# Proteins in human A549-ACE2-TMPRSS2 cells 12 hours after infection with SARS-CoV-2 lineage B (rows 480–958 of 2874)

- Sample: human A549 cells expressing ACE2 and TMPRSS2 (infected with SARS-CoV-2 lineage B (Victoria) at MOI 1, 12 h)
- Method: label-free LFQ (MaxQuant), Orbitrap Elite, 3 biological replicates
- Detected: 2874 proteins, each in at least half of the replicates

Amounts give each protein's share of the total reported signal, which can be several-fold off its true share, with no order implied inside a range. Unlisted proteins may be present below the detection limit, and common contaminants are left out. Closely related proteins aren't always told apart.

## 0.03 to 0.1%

| gene | protein name |
| --- | --- |
| ACSL3 | Fatty acid CoA ligase Acsl3 |
| ANXA11 | Annexin A11 |
| BUB3 | Mitotic checkpoint protein BUB3 |
| CKAP5 | Cytoskeleton-associated protein 5 |
| CYB5B | Cytochrome b5 type B |
| CYRIB | CYFIP-related Rac1 interactor B |
| EIF3E | Eukaryotic translation initiation factor 3 subunit E |
| EIF3H | Eukaryotic translation initiation factor 3 subunit H |
| ETFB | Electron transfer flavoprotein subunit beta |
| FDPS | Farnesyl pyrophosphate synthase |
| FKBP3 | Peptidyl-prolyl cis-trans isomerase FKBP3 |
| GLUD1/GLUD2 | Glutamate dehydrogenase 1, mitochondrial |
| GTPBP4 | GTP-binding protein 4 |
| IGF2BP1 | Insulin-like growth factor 2 mRNA-binding protein 1 |
| MAPRE1 | Microtubule-associated protein RP/EB family member 1 |
| PSMB2 | Proteasome subunit beta type-2 |
| PSMD7 | 26S proteasome non-ATPase regulatory subunit 7 |
| RAB2A | Ras-related protein Rab-2A |
| RCN1 | Reticulocalbin-1 |
| RRBP1 | Ribosome-binding protein 1 |
| RRM1 | Ribonucleoside-diphosphate reductase large subunit |
| SF3B3 | Splicing factor 3B subunit 3 |
| SRSF1 | Serine/arginine-rich splicing factor 1 |
| TRIM16/TRIM16L | Tripartite motif-containing protein 16 |
| TUBB6 | Tubulin beta-6 chain |
| UBQLN1 | Ubiquilin-1 |

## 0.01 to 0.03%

| gene | description |
| --- | --- |
| A0A1W2PNV4 | Actin-related protein 2/3 complex subunit 1A |
| ABCC1 | Multidrug resistance-associated protein 1 |
| ABCE1 | ATP-binding cassette sub-family E member 1 |
| ABCF2 | ATP-binding cassette sub-family F member 2 |
| ACAA2 | 3-ketoacyl-CoA thiolase, mitochondrial |
| ACACA | Acetyl-CoA carboxylase 1 |
| ACAT1 | Acetyl-CoA acetyltransferase, mitochondrial |
| ACAT2 | Acetyl-CoA acetyltransferase, cytosolic |
| ACE2 | Angiotensin-converting enzyme 2 |
| ACIN1 | Apoptotic chromatin condensation inducer in the nucleus |
| ACO1 | Cytoplasmic aconitate hydratase |
| ACO2 | Aconitate hydratase, mitochondrial |
| ACOT7 | Cytosolic acyl coenzyme A thioester hydrolase |
| ACP1 | Low molecular weight phosphotyrosine protein phosphatase |
| ACTL6A | Actin-like protein 6A |
| ACTR1A | Alpha-centractin |
| ACTR2 | Actin-related protein 2 |
| ADAR | Double-stranded RNA-specific adenosine deaminase |
| ADH5 | Alcohol dehydrogenase class-3 |
| ADK | Adenosine kinase |
| ADSL | Adenylosuccinate lyase |
| AGPS | Alkyldihydroxyacetonephosphate synthase, peroxisomal |
| AIFM1 | Apoptosis-inducing factor 1, mitochondrial |
| AIMP1 | Aminoacyl tRNA synthase complex-interacting multifunctional protein 1 |
| AK2 | Adenylate kinase 2, mitochondrial |
| AKAP12 | A-kinase anchor protein 12 |
| ALDH18A1 | Delta-1-pyrroline-5-carboxylate synthase |
| ALDH1B1 | Aldehyde dehydrogenase X, mitochondrial |
| ALDH2 | Aldehyde dehydrogenase, mitochondrial |
| ALDH3A2 | Aldehyde dehydrogenase family 3 member A2 |
| ALDH7A1 | Alpha-aminoadipic semialdehyde dehydrogenase |
| ANP32E | Acidic leucine-rich nuclear phosphoprotein 32 family member E |
| ANXA7 | Annexin A7 |
| AP2A1 | AP-2 complex subunit alpha-1 |
| APRT | Adenine phosphoribosyltransferase |
| ARCN1 | Coatomer subunit delta |
| ARF4 | ADP-ribosylation factor 4 |
| ARHGAP1 | Rho GTPase-activating protein 1 |
| ARL1 | ADP-ribosylation factor-like protein 1 |
| ARL8B | ADP-ribosylation factor-like protein 8B |
| ARPC2 | Actin-related protein 2/3 complex subunit 2 |
| ARPC4 | Actin-related protein 2/3 complex subunit 4 |
| ARPC5 | Actin-related protein 2/3 complex subunit 5 |
| ASNS | Asparagine synthetase [glutamine-hydrolyzing] |
| ATL3 | Atlastin-3 |
| ATP2B1 | Plasma membrane calcium-transporting ATPase 1 |
| ATP5F1C | ATP synthase F(1) complex subunit gamma, mitochondrial |
| ATP5MF | ATP synthase F(0) complex subunit f, mitochondrial |
| ATP5MG | ATP synthase F(0) complex subunit g, mitochondrial |
| ATP5PB | ATP synthase peripheral stalk subunit b, mitochondrial |
| BAG2 | BAG family molecular chaperone regulator 2 |
| BAG3 | BAG family molecular chaperone regulator 3 |
| BASP1 | Brain acid soluble protein 1 |
| BCAP31 | B-cell receptor-associated protein 31 |
| BCCIP | BRCA2 and CDKN1A-interacting protein |
| BLVRA | Biliverdin reductase A |
| BOLA2 | BolA-like protein 2 |
| BRIX1 | Ribosome biogenesis protein BRX1 homolog |
| BSG | Basigin |
| BZW1 | eIF5-mimic protein 2 |
| CA12 | Carbonic anhydrase 12 |
| CALD1 | Caldesmon |
| CAPRIN1 | Caprin-1 |
| CAPZA2 | F-actin-capping protein subunit alpha-2 |
| CARS1 | Cysteine--tRNA ligase, cytoplasmic |
| CAT | Catalase |
| CBX3 | Chromobox protein homolog 3 |
| CCAR2 | Cell cycle and apoptosis regulator protein 2 |
| CCDC47 | PAT complex subunit CCDC47 |
| CDC37 | Hsp90 co-chaperone Cdc37 |
| CDV3 | Protein CDV3 homolog |
| CEACAM6 | Cell adhesion molecule CEACAM6 |
| CFL2 | Cofilin-2 |
| CLUH | Clustered mitochondria protein homolog |
| CNDP2 | Cytosolic non-specific dipeptidase |
| CNOT1 | CCR4-NOT transcription complex subunit 1 |
| COPB2 | Coatomer subunit beta' |
| COPG1 | Coatomer subunit gamma-1 |
| CORO1B | Coronin-1B |
| CORO1C | Coronin-1C |
| COTL1 | Coactosin-like protein |
| COX4I1 | Cytochrome c oxidase subunit 4 isoform 1, mitochondrial |
| CPNE3 | Copine-3 |
| CPT1A | Carnitine O-palmitoyltransferase 1, liver isoform |
| CRYZ | Quinone oxidoreductase |
| CSDE1 | Cold shock domain-containing protein E1 |
| CSRP1 | Cysteine and glycine-rich protein 1 |
| CTNNA1 | Catenin alpha-1 |
| CTNND1 | Catenin delta-1 |
| CTPS1 | CTP synthase 1 |
| CTSB | Cathepsin B |
| CTTN | Src substrate cortactin |
| CUL1 | Cullin-1 |
| CYB5R3 | NADH-cytochrome b5 reductase 3 |
| CYC1 | Cytochrome c1, heme protein, mitochondrial |
| CYCS | Cytochrome c |
| CYFIP1 | Cytoplasmic FMR1-interacting protein 1 |
| DAP3 | Small ribosomal subunit protein mS29 |
| DCTN1 | Dynactin subunit 1 |
| DCTN2 | Dynactin subunit 2 |
| DDB1 | DNA damage-binding protein 1 |
| DDOST | Dolichyl-diphosphooligosaccharide--protein glycosyltransferase 48 kDa subunit |
| DDT/DDTL | D-dopachrome decarboxylase |
| DDX18 | ATP-dependent RNA helicase DDX18 |
| DDX27 | Probable ATP-dependent RNA helicase DDX27 |
| DDX42 | ATP-dependent RNA helicase DDX42 |
| DDX6 | Probable ATP-dependent RNA helicase DDX6 |
| DEK | Protein DEK |
| DIAPH1 | Protein diaphanous homolog 1 |
| DKC1 | H/ACA ribonucleoprotein complex subunit DKC1 |
| DLD | Dihydrolipoyl dehydrogenase, mitochondrial |
| DLST | Dihydrolipoyllysine-residue succinyltransferase component of 2-oxoglutarate dehydrogenase complex, mitochondrial |
| DNM1 | Dynamin-1 |
| DNM1L | Dynamin-1-like protein |
| DPM1 | Dolichol-phosphate mannosyltransferase subunit 1 |
| DPP3 | Dipeptidyl peptidase 3 |
| DSG2 | Desmoglein-2 |
| DSP | Desmoplakin |
| DUT | Deoxyuridine 5'-triphosphate nucleotidohydrolase, mitochondrial |
| EBP | 3-beta-hydroxysteroid-Delta(8),Delta(7)-isomerase |
| ECH1 | Delta(3,5)-Delta(2,4)-dienoyl-CoA isomerase, mitochondrial |
| ECHS1 | Enoyl-CoA hydratase, mitochondrial |
| ECPAS | Proteasome adapter and scaffold protein ECM29 |
| EDC4 | Enhancer of mRNA-decapping protein 4 |
| EDF1 | Endothelial differentiation-related factor 1 |
| EEF1E1 | Eukaryotic translation elongation factor 1 epsilon-1 |
| EIF2A | Eukaryotic translation initiation factor 2A |
| EIF2S2 | Eukaryotic translation initiation factor 2 subunit 2 |
| EIF3D | Eukaryotic translation initiation factor 3 subunit D |
| EIF3G | Eukaryotic translation initiation factor 3 subunit G |
| EIF3I | Eukaryotic translation initiation factor 3 subunit I |
| EIF3K | Eukaryotic translation initiation factor 3 subunit K |
| EIF4B | Eukaryotic translation initiation factor 4B |
| EIF4H | Eukaryotic translation initiation factor 4H |
| EIF5 | Eukaryotic translation initiation factor 5 |
| EIF5B | Eukaryotic translation initiation factor 5B |
| EPB41L1 | Band 4.1-like protein 1 |
| EPHA2 | Ephrin type-A receptor 2 |
| ERO1A | ERO1-like protein alpha |
| ERP29 | Endoplasmic reticulum resident protein 29 |
| ESYT1 | Extended synaptotagmin-1 |
| ESYT2 | Extended synaptotagmin-2 |
| FABP5 | Fatty acid-binding protein 5 |
| FAM120A | Constitutive coactivator of PPAR-gamma-like protein 1 |
| FARSA | Phenylalanine--tRNA ligase alpha subunit |
| FARSB | Phenylalanine--tRNA ligase beta subunit |
| FAU | Ubiquitin-like FUBI-ribosomal protein eS30 fusion protein |
| FDFT1 | Squalene synthase |
| FLII | Protein flightless-1 homolog |
| FUBP3 | Far upstream element-binding protein 3 |
| FXR1 | RNA-binding protein FXR1 |
| GALK1 | Galactokinase |
| GARS1 | Glycine--tRNA ligase |
| GCLM | Glutamate--cysteine ligase regulatory subunit |
| GDI1 | Rab GDP dissociation inhibitor alpha |
| GET3 | ATPase GET3 |
| GFM1 | Elongation factor G, mitochondrial |
| GFPT1 | Glutamine--fructose-6-phosphate aminotransferase [isomerizing] 1 |
| GLO1 | Lactoylglutathione lyase |
| GLOD4 | Glyoxalase domain-containing protein 4 |
| GNAS | Guanine nucleotide-binding protein G(s) subunit alpha isoforms XLas |
| GNB2 | Guanine nucleotide-binding protein G(I)/G(S)/G(T) subunit beta-2 |
| GNL3 | Guanine nucleotide-binding protein-like 3 |
| GPRC5A | Retinoic acid-induced protein 3 |
| GRHPR | Glyoxylate reductase/hydroxypyruvate reductase |
| GSPT1 | Eukaryotic peptide chain release factor GTP-binding subunit ERF3A |
| GSS | Glutathione synthetase |
| GSTK1 | Glutathione S-transferase kappa 1 |
| H1-2 | Histone H1.2 |
| H2AZ2/H2AZ1 | Histone H2A.V |
| HACD3 | Very-long-chain (3R)-3-hydroxyacyl-CoA dehydratase 3 |
| HADHB | Trifunctional enzyme subunit beta, mitochondrial |
| HARS1 | Histidine--tRNA ligase, cytoplasmic |
| HCFC1 | Host cell factor 1 |
| HDLBP | Vigilin |
| HEATR1 | HEAT repeat-containing protein 1 |
| HK1 | Hexokinase-1 |
| HMGA1 | High mobility group protein HMG-I/HMG-Y |
| HMGB3 | High mobility group protein B3 |
| HNRNPA0 | Heterogeneous nuclear ribonucleoprotein A0 |
| HNRNPH3 | Heterogeneous nuclear ribonucleoprotein H3 |
| HNRNPUL1 | Heterogeneous nuclear ribonucleoprotein U-like protein 1 |
| HNRNPUL2 | Heterogeneous nuclear ribonucleoprotein U-like protein 2 |
| HPGD | 15-hydroxyprostaglandin dehydrogenase [NAD(+)] |
| HSD17B12 | Very-long-chain 3-oxoacyl-CoA reductase |
| HSD17B4 | Peroxisomal multifunctional enzyme type 2 |
| HSPBP1 | Hsp70-binding protein 1 |
| HUWE1 | E3 ubiquitin-protein ligase HUWE1 |
| HYOU1 | Hypoxia up-regulated protein 1 |
| IARS2 | Isoleucine--tRNA ligase, mitochondrial |
| IDE | Insulin-degrading enzyme |
| IDH3A | Isocitrate dehydrogenase [NAD] subunit alpha, mitochondrial |
| IDH3B | Isocitrate dehydrogenase [NAD] subunit beta, mitochondrial |
| INF2 | Inverted formin-2 |
| IPO4 | Importin-4 |
| IPO9 | Importin-9 |
| ITGA3 | Integrin alpha-3 |
| ITGAV | Integrin alpha-V |
| ITGB4 | Integrin beta-4 |
| ITPA | Inosine triphosphate pyrophosphatase |
| JPT1 | Jupiter microtubule associated homolog 1 |
| JPT2 | Jupiter microtubule associated homolog 2 |
| KPNA4 | Importin subunit alpha-3 |
| LAMP2 | Lysosome-associated membrane glycoprotein 2 |
| LARP1 | La-related protein 1 |
| LETM1 | Mitochondrial proton/calcium exchanger protein |
| LGALS3 | Galectin-3 |
| LMAN1 | Protein ERGIC-53 |
| LMNB1 | Lamin-B1 |
| LMNB2 | Lamin-B2 |
| LONP1 | Lon protease homolog, mitochondrial |
| LRRC47 | Leucine-rich repeat-containing protein 47 |
| MAGOHB | Protein mago nashi homolog 2 |
| MANF | Mesencephalic astrocyte-derived neurotrophic factor |
| MCM2 | DNA replication licensing factor MCM2 |
| MCM3 | DNA replication licensing factor MCM3 |
| MCM4 | DNA replication licensing factor MCM4 |
| MCM6 | DNA replication licensing factor MCM6 |
| MCTS1/MCTS2 | Malignant T-cell-amplified sequence 1 |
| ME1 | NADP-dependent malic enzyme |
| METAP2 | Methionine aminopeptidase 2 |
| MGST3 | Glutathione S-transferase 3, mitochondrial |
| MKI67 | Proliferation marker protein Ki-67 |
| MRPL38 | Large ribosomal subunit protein mL38 |
| MTCH2 | Mitochondrial carrier homolog 2 |
| MTREX | Exosome RNA helicase MTR4 |
| MYG1 | MYG1 exonuclease |
| MYH10 | Myosin-10 |
| MYO1B | Unconventional myosin-Ib |
| MYO1E | Unconventional myosin-Ie |
| NAA15 | N-alpha-acetyltransferase 15, NatA auxiliary subunit |
| NAA25 | N-alpha-acetyltransferase 25, NatB auxiliary subunit |
| NAP1L4 | Nucleosome assembly protein 1-like 4 |
| NAPA | Alpha-soluble NSF attachment protein |
| NAXE | NAD(P)H-hydrate epimerase |
| NCAPD2 | Condensin complex subunit 1 |
| NCBP1 | Nuclear cap-binding protein subunit 1 |
| NCEH1 | Neutral cholesterol ester hydrolase 1 |
| NDRG1 | Protein NDRG1 |
| NDUFA8 | NADH dehydrogenase [ubiquinone] 1 alpha subcomplex subunit 8 |
| NDUFS1 | NADH-ubiquinone oxidoreductase 75 kDa subunit, mitochondrial |
| NDUFS3 | NADH dehydrogenase [ubiquinone] iron-sulfur protein 3, mitochondrial |
| NIBAN2 | Protein Niban 2 |
| NIT2 | Omega-amidase NIT2 |
| NLN | Neurolysin, mitochondrial |
| NMT1 | Glycylpeptide N-tetradecanoyltransferase 1 |
| NOMO3/NOMO2/NOMO1 | BOS complex subunit NOMO3 |
| NOP2 | 28S rRNA (cytosine(4447)-C(5))-methyltransferase |
| NOP56 | Nucleolar protein 56 |
| NOP58 | Nucleolar protein 58 |
| NSDHL | Sterol-4-alpha-carboxylate 3-dehydrogenase, decarboxylating |
| NSF | Vesicle-fusing ATPase |
| NSFL1C | NSFL1 cofactor p47 |
| NSUN2 | RNA cytosine C(5)-methyltransferase NSUN2 |
| NT5C2 | Cytosolic purine 5'-nucleotidase |
| NUDC | Nuclear migration protein nudC |
| NUDT21 | Cleavage and polyadenylation specificity factor subunit 5 |
| NUDT5 | ADP-sugar pyrophosphatase |
| NUMA1 | Nuclear mitotic apparatus protein 1 |
| NUP205 | Nuclear pore complex protein Nup205 |
| NUP93 | Nuclear pore complex protein Nup93 |
| NUTF2 | Nuclear transport factor 2 |
| OGDH | 2-oxoglutarate dehydrogenase complex component E1 |
| OLA1 | Obg-like ATPase 1 |
| PAFAH1B1 | Platelet-activating factor acetylhydrolase IB subunit beta |
| PAFAH1B2 | Platelet-activating factor acetylhydrolase IB subunit alpha2 |
| PAFAH1B3 | Platelet-activating factor acetylhydrolase IB subunit alpha1 |
| PAK2 | Serine/threonine-protein kinase PAK 2 |
| PCBD1 | Pterin-4-alpha-carbinolamine dehydratase |
| PCMT1 | Protein-L-isoaspartate(D-aspartate) O-methyltransferase |
| PDCD5 | Programmed cell death protein 5 |
| PDHA1 | Pyruvate dehydrogenase E1 component subunit alpha, somatic form, mitochondrial |
| PDHB | Pyruvate dehydrogenase E1 component subunit beta, mitochondrial |
| PDLIM5 | PDZ and LIM domain protein 5 |
| PDXK | Pyridoxal kinase |
| PEPD | Xaa-Pro dipeptidase |
| PES1 | Pescadillo homolog |
| PFN2 | Profilin |
| PGLS | 6-phosphogluconolactonase |
| PGM1 | Phosphoglucomutase-1 |
| PHGDH | D-3-phosphoglycerate dehydrogenase |
| PIR | Pirin |
| PITRM1 | Presequence protease, mitochondrial |
| PLOD2 | Procollagen-lysine,2-oxoglutarate 5-dioxygenase 2 |
| POR | NADPH--cytochrome P450 reductase |
| PPA2 | Inorganic pyrophosphatase 2, mitochondrial |
| PPM1G | Protein phosphatase 1G |
| PPP1CA | Serine/threonine-protein phosphatase PP1-alpha catalytic subunit |
| PPP2CA/PPP2CB | Serine/threonine-protein phosphatase 2A catalytic subunit alpha isoform |
| PRMT5 | Protein arginine N-methyltransferase 5 |
| PRPF19 | Pre-mRNA-processing factor 19 |
| PRPS2 | Ribose-phosphate pyrophosphokinase 2 |
| PSMA1 | Proteasome subunit alpha type-1 |
| PSMA2 | Proteasome subunit alpha type-2 |
| PSMA3 | Proteasome subunit alpha type-3 |
| PSMA4 | Proteasome subunit alpha type-4 |
| PSMB3 | Proteasome subunit beta type-3 |
| PSMB4 | Proteasome subunit beta type-4 |
| PSMB5 | Proteasome subunit beta type-5 |
| PSMB6 | Proteasome subunit beta type-6 |
| PSMB7 | Proteasome subunit beta type-7 |
| PSMC1 | 26S proteasome regulatory subunit 4 |
| PSMD12 | 26S proteasome non-ATPase regulatory subunit 12 |
| PSMD14 | 26S proteasome non-ATPase regulatory subunit 14 |
| PSMD3 | 26S proteasome non-ATPase regulatory subunit 3 |
| PSMD4 | 26S proteasome non-ATPase regulatory subunit 4 |
| PSMD5 | 26S proteasome non-ATPase regulatory subunit 5 |
| PSMD6 | 26S proteasome non-ATPase regulatory subunit 6 |
| PSME2 | Proteasome activator complex subunit 2 |
| PTGR1 | Prostaglandin reductase 1 |
| PUF60 | Poly(U)-binding-splicing factor PUF60 |
| PYGL | Glycogen phosphorylase, liver form |
| RAB14 | Ras-related protein Rab-14 |
| RAC1/RAC3 | Ras-related C3 botulinum toxin substrate 1 |
| RAE1 | mRNA export factor RAE1 |
| RALY | RNA-binding protein Raly |
| RANBP2 | E3 SUMO-protein ligase RanBP2 |
| RANGAP1 | Ran GTPase-activating protein 1 |
| RAP1B/RAP1BL/RAP1A | Ras-related protein Rap-1b |
| RBM14 | RNA-binding protein 14 |
| RBM25 | RNA-binding protein 25 |
| RBM39 | RNA-binding protein 39 |
| RBMX/RBMXL1 | RNA-binding motif protein, X chromosome |
| RCC1 | Regulator of chromosome condensation |
| RCC2 | Protein RCC2 |
| RECQL | ATP-dependent DNA helicase Q1 |
| RHOA | Transforming protein RhoA |
| RNF213 | E3 ubiquitin-protein ligase RNF213 |
| RPA1 | Replication protein A 70 kDa DNA-binding subunit |
| RPL15 | Large ribosomal subunit protein eL15 |
| RPL18A | Large ribosomal subunit protein eL20 |
| RPL19 | Large ribosomal subunit protein eL19 |
| RPL26L1/RPL26 | Ribosomal protein uL24-like |
| RPL28 | Large ribosomal subunit protein eL28 |
| RPL35 | Large ribosomal subunit protein uL29 |
| RPL36 | Large ribosomal subunit protein eL36 |
| RPL8 | Large ribosomal subunit protein uL2 |
| RPLP1 | Large ribosomal subunit protein P1 |
| RPS21 | Small ribosomal subunit protein eS21 |
| RPS24 | Small ribosomal subunit protein eS24 |
| RPS26/RPS26P11 | Small ribosomal subunit protein eS26 |
| RPS27L/RPS27 | Ribosomal protein eS27-like |
| RPS6KA3 | Ribosomal protein S6 kinase alpha-3 |
| RRP12 | RRP12-like protein |
| RSF1 | Remodeling and spacing factor 1 |
| RSL1D1 | Ribosomal L1 domain-containing protein 1 |
| SAE1 | SUMO-activating enzyme subunit 1 |
| SARS1 | Serine--tRNA ligase, cytoplasmic |
| SDCBP | Syntenin-1 |
| SDHA | Succinate dehydrogenase [ubiquinone] flavoprotein subunit, mitochondrial |
| SEC23A | Protein transport protein Sec23A |
| SEC23IP | SEC23-interacting protein |
| SEC31A | Protein transport protein Sec31A |
| SEPTIN7 | Septin-7 |
| SEPTIN9 | Septin-9 |
| SERPINB1 | Leukocyte elastase inhibitor |
| SERPINB6 | Serpin B6 |
| SF1 | Splicing factor 1 |
| SF3A1 | Splicing factor 3A subunit 1 |
| SF3A3 | Splicing factor 3A subunit 3 |
| SF3B2 | Splicing factor 3B subunit 2 |
| SFXN1 | Sideroflexin-1 |
| SH3BGRL3 | SH3 domain-binding glutamic acid-rich-like protein 3 |
| SLC1A5 | Neutral amino acid transporter B(0) |
| SLC25A1 | Tricarboxylate transport protein, mitochondrial |
| SLC25A11 | Mitochondrial 2-oxoglutarate/malate carrier protein |
| SLC25A13 | Electrogenic aspartate/glutamate antiporter SLC25A13, mitochondrial |
| SLC2A1 | Solute carrier family 2, facilitated glucose transporter member 1 |
| SLC7A5 | Large neutral amino acids transporter small subunit 1 |
| SLIRP | SRA stem-loop-interacting RNA-binding protein, mitochondrial |
| SMC2 | Structural maintenance of chromosomes protein 2 |
| SMU1 | WD40 repeat-containing protein SMU1 |
| SNRNP40 | U5 small nuclear ribonucleoprotein 40 kDa protein |
| SNRPA | U1 small nuclear ribonucleoprotein A |
| SNRPA1 | U2 small nuclear ribonucleoprotein A' |
| SNRPB/SNRPN | Small nuclear ribonucleoprotein-associated proteins B and B' |
| SNRPD1 | Small nuclear ribonucleoprotein Sm D1 |
| SNRPD2 | Small nuclear ribonucleoprotein Sm D2 |
| SNRPE | Small nuclear ribonucleoprotein E |
| SNX1 | Sorting nexin-1 |
| SPR | Sepiapterin reductase |
| SRC | Proto-oncogene tyrosine-protein kinase Src |
| SRM | Spermidine synthase |
| SRP14 | Signal recognition particle 14 kDa protein |
| SRP72 | Signal recognition particle subunit SRP72 |
| SRSF2 | Serine/arginine-rich splicing factor 2 |
| SRSF3 | Serine/arginine-rich splicing factor 3 |
| SRSF6 | Serine/arginine-rich splicing factor 6 |
| SRSF7 | Serine/arginine-rich splicing factor 7 |
| SRXN1 | Sulfiredoxin-1 |
| SSB | Lupus La protein |
| SSBP1 | Single-stranded DNA-binding protein, mitochondrial |
| SSR4 | Translocon-associated protein subunit delta |
| ST13/ST13P4/ST13P5 | Hsc70-interacting protein |
| STAT3 | Signal transducer and activator of transcription 3 |
| STAU1 | Double-stranded RNA-binding protein Staufen homolog 1 |
| STOM | Stomatin |
| STOML2 | Stomatin-like protein 2, mitochondrial |
| STRBP | Spermatid perinuclear RNA-binding protein |
| SUCLG2 | Succinate--CoA ligase [GDP-forming] subunit beta, mitochondrial |
| SUGP2 | SURP and G-patch domain-containing protein 2 |
| SUGT1 | Protein SGT1 homolog |
| SULT1A4/SULT1A3 | Sulfotransferase 1A4 |
| TAF15 | TATA-binding protein-associated factor 2N |
| TBRG4 | FAST kinase domain-containing protein 4 |
| TFG | Protein TFG |
| THRAP3 | Thyroid hormone receptor-associated protein 3 |
| TIMM50 | Mitochondrial import inner membrane translocase subunit TIM50 |
| TJP1 | Tight junction protein 1 |
| TMED10 | Transmembrane emp24 domain-containing protein 10 |
| TMED9 | Transmembrane emp24 domain-containing protein 9 |
| TMOD3 | Tropomodulin-3 |
| TNKS1BP1 | 182 kDa tankyrase-1-binding protein |
| TNS3 | Tensin-3 |
| TOMM40 | Mitochondrial import receptor subunit TOM40 homolog |
| TOMM70 | Mitochondrial import receptor subunit TOM70 |
| TOP2A | DNA topoisomerase 2-alpha |
| TP53I3 | Quinone oxidoreductase PIG3 |
| TPD52L2 | Tumor protein D54 |
| TPM2 | Tropomyosin beta chain |
| TPR | Nucleoprotein TPR |
| TRIM25 | E3 ubiquitin/ISG15 ligase TRIM25 |
| TSN | Translin |
| TUBA1C | Tubulin alpha-1C chain |
| TUBB2A | Tubulin beta-2A chain |
| TUBB8 | Tubulin beta-8 chain |
| TWF2 | Twinfilin-2 |
| TXNDC17 | Thioredoxin domain-containing protein 17 |
| TXNL1 | Thioredoxin-like protein 1 |
| U2AF1/U2AF1L4 | Splicing factor U2AF 35 kDa subunit |
| UBAP2L | Ubiquitin-associated protein 2-like |
| UBE2I | SUMO-conjugating enzyme UBC9 |
| UBE2L3 | Ubiquitin-conjugating enzyme E2 L3 |
| UBE2N/UBE2NL | Ubiquitin-conjugating enzyme E2 N |
| UBE2V1 | Ubiquitin-conjugating enzyme E2 variant 1 |
| UBR4 | E3 ubiquitin-protein ligase UBR4 |
| UGP2 | UTP--glucose-1-phosphate uridylyltransferase |
| UMPS | Uridine 5'-monophosphate synthase |
| UPF1 | Regulator of nonsense transcripts 1 |
| USO1 | General vesicular transport factor p115 |
| USP10 | Ubiquitin carboxyl-terminal hydrolase 10 |
| USP14 | Ubiquitin carboxyl-terminal hydrolase 14 |
| USP7 | Ubiquitin carboxyl-terminal hydrolase 7 |
| VAPA | Vesicle-associated membrane protein-associated protein A |
| VASP | Vasodilator-stimulated phosphoprotein |
| VPS26A | Vacuolar protein sorting-associated protein 26A |
| WARS1 | Tryptophan--tRNA ligase, cytoplasmic |
| XRN2 | 5'-3' exoribonuclease 2 |
| YARS1 | Tyrosine--tRNA ligase, cytoplasmic |
| YBX3 | Y-box-binding protein 3 |
| YKT6 | Synaptobrevin homolog YKT6 |
| YWHAH | 14-3-3 protein eta |
| ZNF207 | BUB3-interacting and GLEBS motif-containing protein ZNF207 |